acoC (Acetoin dehydrogenase, dihydrolipoamide acetyltransferase component), Pseudomonas putida [Q88QE1]

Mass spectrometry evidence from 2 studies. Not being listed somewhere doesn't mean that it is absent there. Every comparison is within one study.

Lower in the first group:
- 0.5 g/L isoprenol vs glucose — Pseudomonas putida KT2440 wild-type cells carrying plasmid pTE518 — 3.2-fold (n=2)
- 0.5 uM PQQ vs DMSO, start-phase culture — Pseudomonas putida KT2440 cells — 2.9-fold (n=4)
- 50 uM PQQ vs DMSO, start-phase culture — Pseudomonas putida KT2440 cells — 3.7-fold (n=4)